## Uncharacterized protein (MAP1LC3B) in Gallus gallus

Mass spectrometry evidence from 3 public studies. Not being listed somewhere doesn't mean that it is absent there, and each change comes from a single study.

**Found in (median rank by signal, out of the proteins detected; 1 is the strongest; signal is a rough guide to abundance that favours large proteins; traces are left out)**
• brain	#1900 of 6300 (1 study)
• chondrogenic micromass culture	#2400 of 5900 (1 study)
• DT40 cells	#3400 of 6100 (1 study)